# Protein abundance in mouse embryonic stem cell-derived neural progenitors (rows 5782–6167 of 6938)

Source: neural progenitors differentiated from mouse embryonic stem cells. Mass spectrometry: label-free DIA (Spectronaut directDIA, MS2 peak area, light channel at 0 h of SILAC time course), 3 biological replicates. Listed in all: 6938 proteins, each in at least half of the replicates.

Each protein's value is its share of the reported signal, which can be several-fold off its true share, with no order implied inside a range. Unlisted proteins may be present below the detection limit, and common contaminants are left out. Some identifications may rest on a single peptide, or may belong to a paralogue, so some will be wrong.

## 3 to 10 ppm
• Abcc4 ATP-binding cassette sub-family C member 4
• Abhd11 sn-1-specific diacylglycerol lipase ABHD11
• Abhd13 Protein ABHD13
• Acox1 Peroxisomal acyl-coenzyme A oxidase 1
• Acsl5 Long-chain-fatty-acid--CoA ligase 5
• Actb Actin, cytoplasmic 1
• Acyp2 Acylphosphatase-2
• Adss1 Adenylosuccinate synthetase isozyme 1
• Aim2 Interferon-inducible protein AIM2
• Alkbh4 Alpha-ketoglutarate-dependent dioxygenase alkB homolog 4
• Alms1 Centrosome-associated protein ALMS1
• Amz2 Archaemetzincin-2
• Anapc11 Anaphase-promoting complex subunit 11
• Ank2 Ankyrin-2
• Ankrd10 Ankyrin repeat domain-containing protein 10
• Ankrd49 Ankyrin repeat domain-containing protein 49
• Ano6 Anoctamin-6
• Ap4m1 AP-4 complex subunit mu-1
• Ap5z1 AP-5 complex subunit zeta-1
• Apba2 Amyloid-beta A4 precursor protein-binding family A member 2
• Apbb1ip Amyloid beta A4 precursor protein-binding family B member 1-interacting protein
• Apbb2 Amyloid beta precursor protein binding family B member 2
• Aplp2 Amyloid beta precursor like protein 2
• Appl2 DCC-interacting protein 13-beta
• Arfip2 Arfaptin-2
• Arg1 Arginase-1
• Arhgap18 Rho GTPase-activating protein 18
• Arhgap21 Rho GTPase-activating protein 21
• Arhgef28 Rho guanine nucleotide exchange factor 28
• Arid4a AT-rich interactive domain-containing protein 4A
• Armc9 LisH domain-containing protein ARMC9
• Arsa Arylsulfatase A
• Arv1 Protein ARV1
• Atat1 Alpha-tubulin N-acetyltransferase 1
• Atf6b Cyclic AMP-dependent transcription factor ATF-6 beta
• Atp6ap1 V-type proton ATPase subunit S1
• Atp6v1e2 V-type proton ATPase subunit E 2
• Atxn1l Ataxin-1-like
• B3glct Beta-1,3-glucosyltransferase
• B4gat1 Beta-1,4-glucuronyltransferase 1
• B9d2 B9 domain-containing protein 2
• Baz2b Bromodomain adjacent to zinc finger domain protein 2B
• Bbs2 BBSome complex member BBS2
• Bbs4 BBSome complex member BBS4
• Bcdin3d RNA 5'-monophosphate methyltransferase
• Bcorl1 BCL-6 corepressor-like protein 1
• Bicd1 Protein bicaudal D homolog 1
• Bicra BRD4-interacting chromatin-remodeling complex-associated protein
• Bnip3 BCL2/adenovirus E1B 19 kDa protein-interacting protein 3
• Bora Protein aurora borealis
• Bpgm Bisphosphoglycerate mutase
• Brf1 Transcription factor IIIB 90 kDa subunit
• C2cd2 C2 domain-containing protein 2
• Casp8ap2 CASP8-associated protein 2
• Cby1 Protein chibby homolog 1
• Ccdc160 Coiled-coil domain-containing protein 160
• Ccdc71 Coiled-coil domain-containing protein 71
• Cdc6 Cell division control protein 6 homolog
• Cdh6 Cadherin-6
• Cdk5rap2 CDK5 regulatory subunit-associated protein 2
• Cdpf1 Cysteine-rich DPF motif domain-containing protein 1
• Cdyl2 Chromodomain Y-like protein 2
• Celsr2 Cadherin EGF LAG seven-pass G-type receptor 2
• Cfap298 Cilia- and flagella-associated protein 298
• Chkb Choline/ethanolamine kinase
• Chst14 Carbohydrate sulfotransferase 14
• Chsy1 Chondroitin sulfate synthase 1
• Chtf8 Chromosome transmission fidelity protein 8 homolog
• Cibar1 CBY1-interacting BAR domain-containing protein 1
• Cic Protein capicua homolog
• Cirbp Cold-inducible RNA-binding protein
• Clk2 Dual specificity protein kinase CLK2
• Col11a1 Collagen alpha-1(XI) chain
• Copz2 Coatomer subunit zeta-2
• Coq3 Ubiquinone biosynthesis O-methyltransferase, mitochondrial
• Cox11 Cytochrome c oxidase assembly protein COX11, mitochondrial
• Cox18 Cytochrome c oxidase assembly protein COX18, mitochondrial
• Crocc Rootletin
• Cryzl2 Quinone oxidoreductase-like protein 2
• Ctdsp1 Carboxy-terminal domain RNA polymerase II polypeptide A small phosphatase 1
• Cyhr1 Cysteine and histidine-rich protein 1
• Daam1 Disheveled-associated activator of morphogenesis 1
• Ddb2 DNA damage-binding protein 2
• Ddx25 ATP-dependent RNA helicase DDX25
• Decr2 Peroxisomal 2,4-dienoyl-CoA reductase [(3E)-enoyl-CoA-producing]
• Degs1 Sphingolipid delta(4)-desaturase DES1
• Dennd2b DENN domain-containing protein 2B
• Dhrsx Polyprenol dehydrogenase
• Dhx34 Probable ATP-dependent RNA helicase DHX34
• Dnajc16 DnaJ homolog subfamily C member 16
• Donson Protein downstream neighbor of Son
• Dpp7 Dipeptidyl peptidase 2
• Dtx2 Probable E3 ubiquitin-protein ligase DTX2
• Dusp19 Dual specificity protein phosphatase 19
• E2f3 Transcription factor E2F3
• Eda2r Tumor necrosis factor receptor superfamily member 27
• Edem3 ER degradation-enhancing alpha-mannosidase-like protein 3
• Ehbp1 EH domain-binding protein 1
• Eif2ak4 eIF-2-alpha kinase GCN2
• Eif4e3 Eukaryotic translation initiation factor 4E type 3
• Elovl5 Very long chain fatty acid elongase 5
• Endod1 Endonuclease domain-containing 1 protein
• Epdr1 Mammalian ependymin-related protein 1
• Ercc2 General transcription and DNA repair factor IIH helicase subunit XPD
• Ercc6 DNA excision repair protein ERCC-6
• Evi5 Ecotropic viral integration site 5 protein
• Faap100 Fanconi anemia core complex-associated protein 100
• Fam117b Protein FAM117B
• Fam89b Leucine repeat adapter protein 25
• Fanca Fanconi anemia group A protein homolog
• Fbln1 Fibulin-1
• Fcho2 F-BAR domain only protein 2
• Fgfr1 Fibroblast growth factor receptor 1
• Fra10ac1 Protein FRA10AC1 homolog
• Frs2 Fibroblast growth factor receptor substrate 2
• Gatad1 GATA zinc finger domain-containing protein 1
• Gatm Glycine amidinotransferase, mitochondrial
• Gdpgp1 GDP-D-glucose phosphorylase 1
• Ggcx Vitamin K-dependent gamma-carboxylase
• Gna12 Guanine nucleotide-binding protein subunit alpha-12
• Gnaz Guanine nucleotide-binding protein G(z) subunit alpha
• Gorab RAB6-interacting golgin
• Gpr107 Protein GPR107
• Gprc5b G-protein coupled receptor family C group 5 member B
• Gprin1 G protein-regulated inducer of neurite outgrowth 1
• Gramd4 GRAM domain-containing protein 4
• Gtpbp3 5-taurinomethyluridine-[tRNA] synthase subunit GTPB3, mitochondrial
• Hlcs Biotin--protein ligase
• Hoxa5 Homeobox protein Hox-A5
• Hpdl 4-hydroxyphenylpyruvate dioxygenase-like protein
• Iba57 Iron-sulfur cluster assembly factor IBA57, mitochondrial
• Ica1 Islet cell autoantigen 1
• Ifitm1 Interferon-induced transmembrane protein 1
• Ift172 Intraflagellar transport protein 172 homolog
• Ipo13 Importin-13
• Iqce IQ domain-containing protein E
• Iqsec1 IQ motif and SEC7 domain-containing protein 1
• Ireb2 Iron-responsive element-binding protein 2
• Itch E3 ubiquitin-protein ligase Itchy
• Itm2a Integral membrane protein 2A
• Josd2 Josephin-2
• Kansl2 KAT8 regulatory NSL complex subunit 2
• Kctd12 BTB/POZ domain-containing protein KCTD12
• Kdm4c Lysine-specific demethylase 4C
• Kdm6a Lysine-specific demethylase 6A
• Kdm6b Lysine-specific demethylase 6B
• Kiaa1549 UPF0606 protein KIAA1549
• Kif21b Kinesin-like protein KIF21B
• Kif3b Kinesin-like protein KIF3B
• Kifap3 Kinesin-associated protein 3
• Klhl22 Kelch-like protein 22
• Klhl26 Kelch-like protein 26
• Klhl42 Kelch-like protein 42
• Klhl7 Kelch-like protein 7
• Kmt2d Histone-lysine N-methyltransferase 2D
• Knl1 Outer kinetochore KNL1 complex subunit KNL1
• Kxd1 KxDL motif-containing protein 1
• Lactb Serine beta-lactamase-like protein LACTB, mitochondrial
• Leprot Leptin receptor gene-related protein
• Lin54 Protein lin-54 homolog
• Lipe Hormone-sensitive lipase
• Lipt1 Lipoyl amidotransferase LIPT1, mitochondrial
• Lrig1 Leucine-rich repeats and immunoglobulin-like domains protein 1
• Lrp4 Low-density lipoprotein receptor-related protein 4
• Lrrc49 Leucine-rich repeat-containing protein 49
• Maob Amine oxidase [flavin-containing] B
• Map2k5 Dual specificity mitogen-activated protein kinase kinase 5
• Map3k3 Mitogen-activated protein kinase kinase kinase 3
• Map7 Ensconsin
• Mapkapk5 MAP kinase-activated protein kinase 5
• Mbd1 Methyl-CpG-binding domain protein 1
• Mcee Methylmalonyl-CoA epimerase, mitochondrial
• Mcm9 DNA helicase MCM9
• Mcrs1 Microspherule protein 1
• Med26 Mediator of RNA polymerase II transcription subunit 26
• Mef2a Myocyte-specific enhancer factor 2A
• Mettl17 Ribosome assembly protein METTL17, mitochondrial
• Mex3c RNA-binding E3 ubiquitin-protein ligase MEX3C
• Mgarp Protein MGARP
• Mgat5 Alpha-1,6-mannosylglycoprotein 6-beta-N-acetylglucosaminyltransferase A
• Mgrn1 E3 ubiquitin-protein ligase MGRN1
• Micu2 Calcium uptake protein 2, mitochondrial
• Mllt10 Protein AF-10
• Mllt3 Protein AF-9
• Mmab Corrinoid adenosyltransferase MMAB
• Mpzl1 Myelin protein zero-like protein 1
• Mrnip MRN complex-interacting protein
• Mrtfa Myocardin-related transcription factor A
• Msantd3 Myb/SANT-like DNA-binding domain-containing protein 3
• Mt3 Metallothionein-3
• Mtbp Mdm2-binding protein
• Mtfr2 Mitochondrial fission regulator 2
• Mthfr Methylenetetrahydrofolate reductase (NADPH)
• Mtif3 Translation initiation factor IF-3, mitochondrial
• Mtmr6 Phosphatidylinositol-3,5-bisphosphate 3-phosphatase MTMR6
• Mtnd4 NADH-ubiquinone oxidoreductase chain 4
• Mvp Major vault protein
• Myl3 Myosin light chain 3
• Nckipsd NCK-interacting protein with SH3 domain
• Ndel1 Nuclear distribution protein nudE-like 1
• Ndufaf6 NADH dehydrogenase (ubiquinone) complex I, assembly factor 6
• Nectin1 Nectin-1
• Nhlrc3 NHL repeat-containing protein 3
• Nkiras2 NF-kappa-B inhibitor-interacting Ras-like protein 2
• Nktr NK-tumor recognition protein
• Notch1 Neurogenic locus notch homolog protein 1
• Notch2 Neurogenic locus notch homolog protein 2
• Npat Protein NPAT
• Nphp1 Nephrocystin-1
• Nr2f1 COUP transcription factor 1
• Nsun6 tRNA (cytosine(72)-C(5))-methyltransferase NSUN6
• Nthl1 Endonuclease III-like protein 1
• Ociad2 OCIA domain-containing protein 2
• Ocrl Inositol polyphosphate 5-phosphatase OCRL
• Odf2 Outer dense fiber protein 2
• Opa3 Optic atrophy 3 protein homolog
• Osbpl8 Oxysterol-binding protein-related protein 8
• Pbx3 Pre-B-cell leukemia transcription factor 3
• Pcif1 mRNA (2'-O-methyladenosine-N(6)-)-methyltransferase
• Pcmtd1 Protein-L-isoaspartate O-methyltransferase domain-containing protein 1
• Pex2 Peroxisome biogenesis factor 2
• Pex26 Peroxisome assembly protein 26
• Pgghg Protein-glucosylgalactosylhydroxylysine glucosidase
• Phaf1 Phagosome assembly factor 1
• Phkg2 Phosphorylase b kinase gamma catalytic chain, liver/testis isoform
• Phyhip Phytanoyl-CoA hydroxylase-interacting protein
• Pi4kb Phosphatidylinositol 4-kinase beta
• Piezo1 Piezo-type mechanosensitive ion channel component 1
• Pigu GPI-anchor transamidase component PIGU
• Pigw Glucosaminyl-phosphatidylinositol-acyltransferase PIGW
• Pik3cb Phosphatidylinositol 4,5-bisphosphate 3-kinase catalytic subunit beta isoform
• Pikfyve 1-phosphatidylinositol 3-phosphate 5-kinase
• Plcd1 1-phosphatidylinositol 4,5-bisphosphate phosphodiesterase delta-1
• Plekhf1 Pleckstrin homology domain-containing family F member 1
• Pltp Phospholipid transfer protein
• Plxna2 Plexin-A2
• Plxnb1 Plexin-B1
• Polr1h DNA-directed RNA polymerase I subunit RPA12
• Polr3h DNA-directed RNA polymerase III subunit RPC8
• Ppp1r11 E3 ubiquitin-protein ligase PPP1R11
• Prr11 Proline-rich protein 11
• Ptges Prostaglandin E synthase
• Ptpn9 Tyrosine-protein phosphatase non-receptor type 9
• Ptprs Receptor-type tyrosine-protein phosphatase S
• Pxn Paxillin
• Pygl Glycogen phosphorylase, liver form
• Q80X32 UPF0461 protein C5orf24 homolog
• Q9CQ90 Uncharacterized protein C9orf85 homolog
• Q9CR55 UPF0547 protein C16orf87 homolog
• Q9CYI0 Protein Njmu-R1
• Rab11fip4 Rab11 family-interacting protein 4
• Rab19 Ras-related protein Rab-19
• Rab31 Ras-related protein Rab-31
• Rab39b Ras-related protein Rab-39B
• Rabl2 Rab-like protein 2A
• Rad51d DNA repair protein RAD51 homolog 4
• Ranbp17 Ran-binding protein 17
• Rasip1 Ras-interacting protein 1
• Resf1 Retroelement silencing factor 1
• Rexo1 RNA exonuclease 1 homolog
• Rhob Rho-related GTP-binding protein RhoB
• Rnaset2a/Rnaset2b Ribonuclease T2-A
• Rnf170 E3 ubiquitin-protein ligase RNF170
• Rnf181 E3 ubiquitin-protein ligase RNF181
• Rnf216 E3 ubiquitin-protein ligase RNF216
• Rnf41 E3 ubiquitin-protein ligase NRDP1
• Rpain RPA-interacting protein
• Rpgr X-linked retinitis pigmentosa GTPase regulator
• Rps6ka5 Ribosomal protein S6 kinase alpha-5
• Rps6ka6 Ribosomal protein S6 kinase alpha-6
• Rpusd3 Mitochondrial mRNA pseudouridine synthase Rpusd3
• Rtkn Rhotekin
• Rtkn2 Rhotekin-2
• Rttn Rotatin
• Samd4b Protein Smaug homolog 2
• Sass6 Spindle assembly abnormal protein 6 homolog
• Sbk1 Serine/threonine-protein kinase SBK1
• Scfd2 Sec1 family domain-containing protein 2
• Scnm1 Sodium channel modifier 1
• Sdcbp Syntenin-1
• Sgo1 Shugoshin 1
• Sgo2a Shugoshin 2A
• Sgtb Small glutamine-rich tetratricopeptide repeat-containing protein beta
• Shroom2 Protein Shroom2
• Siae Sialate O-acetylesterase
• Slc19a2 Thiamine transporter 1
• Slc30a6 Zinc transporter 6
• Slc35e1 Solute carrier family 35 member E1
• Slc38a2 Sodium-coupled neutral amino acid symporter 2
• Slc38a7 Sodium-coupled neutral amino acid transporter 7
• Slc4a8 Electroneutral sodium bicarbonate exchanger 1
• Slc7a3 Cationic amino acid transporter 3
• Smarca2 SWI/SNF-related matrix-associated actin-dependent regulator of chromatin subfamily A member 2
• Smpdl3b Acid sphingomyelinase-like phosphodiesterase 3b
• Snapc2 snRNA-activating protein complex subunit 2
• Sorl1 Sortilin-related receptor
• Sox4 Transcription factor SOX-4
• Spdl1 Protein Spindly
• Spg11 Spatacsin
• Srebf2 Sterol regulatory element-binding protein 2
• Srek1ip1 Protein SREK1IP1
• Stat1 Signal transducer and activator of transcription 1
• Stat2 Signal transducer and activator of transcription 2
• Stau2 Double-stranded RNA-binding protein Staufen homolog 2
• Stx17 Syntaxin-17
• Sugp2 SURP and G-patch domain-containing protein 2
• Sumf1 Formylglycine-generating enzyme
• Supt20h Transcription factor SPT20 homolog
• Syp Synaptophysin
• Taf3 Transcription initiation factor TFIID subunit 3
• Tatdn1 Deoxyribonuclease TATDN1
• Tbc1d1 TBC1 domain family member 1
• Tbc1d22a TBC1 domain family member 22A
• Tbc1d31 TBC1 domain family member 31
• Tcaf2 TRPM8 channel-associated factor 2
• Tcf4 Transcription factor 4
• Tdrkh Tudor and KH domain-containing protein
• Tead2 Transcriptional enhancer factor TEF-4
• Tecpr1 Tectonin beta-propeller repeat-containing protein 1
• Thap4 Peroxynitrite isomerase THAP4
• Them6 Protein THEM6
• Thnsl1 Threonine synthase-like 1
• Thnsl2 Threonine synthase-like 2
• Tle4 Transducin-like enhancer protein 4
• Tmed8 Protein TMED8
• Tmem126b Complex I assembly factor TMEM126B, mitochondrial
• Tmem186 Transmembrane protein 186
• Tmem201 Transmembrane protein 201
• Tmem205 Transmembrane protein 205
• Tmem39b Transmembrane protein 39B
• Tmem87a Transmembrane protein 87A
• Tpd52l1 Tumor protein D53
• Tpst1 Protein-tyrosine sulfotransferase 1
• Trim41 E3 ubiquitin-protein ligase TRIM41
• Trit1 tRNA dimethylallyltransferase
• Trmu Mitochondrial tRNA-specific 2-thiouridylase 1
• Trnau1ap tRNA selenocysteine 1-associated protein 1
• Trp53inp1 Tumor protein p53-inducible nuclear protein 1
• Trpc4ap Short transient receptor potential channel 4-associated protein
• Tsku Tsukushi
• Tspan14 Tetraspanin-14
• Tstd3 Thiosulfate sulfurtransferase/rhodanese-like domain-containing protein 3
• Ttc12 Tetratricopeptide repeat protein 12
• Ttc28 Tetratricopeptide repeat protein 28
• Ttc39b Tetratricopeptide repeat protein 39B
• Tut7 Terminal uridylyltransferase 7
• Twnk Twinkle mtDNA helicase
• Tyw3 tRNA wybutosine-synthesizing protein 3 homolog
• Tyw5 tRNA wybutosine-synthesizing protein 5
• Ube3b Ubiquitin-protein ligase E3B
• Uimc1 BRCA1-A complex subunit RAP80
• Uqcc5 Ubiquinol-cytochrome c reductase complex assembly factor 5
• Urm1 Ubiquitin-related modifier 1
• Uros Uroporphyrinogen-III synthase
• Vars2 Valine--tRNA ligase, mitochondrial
• Vwa8 von Willebrand factor A domain-containing protein 8
• Wdfy3 WD repeat and FYVE domain-containing protein 3
• Wdr24 GATOR2 complex protein WDR24
• Wdr83 WD repeat domain-containing protein 83
• Wnt5b Protein Wnt-5b
• Yif1a Protein YIF1A
• Zbtb11 Zinc finger and BTB domain-containing protein 11
• Zcchc4 rRNA N(6)-adenosine-methyltransferase ZCCHC4
• Zdhhc17 Palmitoyltransferase ZDHHC17
• Zdhhc21 Palmitoyltransferase ZDHHC21
• Zfand2b AN1-type zinc finger protein 2B
• Zfp39 Zinc finger protein 39
• Zfp91 E3 ubiquitin-protein ligase ZFP91
• Zfyve16 Zinc finger FYVE domain-containing protein 16
• Zmiz2 Zinc finger MIZ domain-containing protein 2
• Zmym5 Zinc finger MYM-type protein 5
• Znf260 Zinc finger protein 260
• Znf263 Zinc finger protein 263
• Znf451 E3 SUMO-protein ligase ZNF451
• Znf496 Zinc finger protein 496
• Znf507 Zinc finger protein 507
• Znf511 Zinc finger protein 511
• Znf568 Zinc finger protein 568
• Znf574 Zinc finger protein 574
• Znf608 Zinc finger protein 608
• Znf618 Zinc finger protein 618
• Znf746 Zinc finger protein 746
• Znf768 Zinc finger protein 768
• Zranb3 DNA annealing helicase and endonuclease ZRANB3
• Zrsr2-ps1 U2 small nuclear ribonucleoprotein auxiliary factor 35 kDa subunit-related protein 2-like
• Zzz3 ZZ-type zinc finger-containing protein 3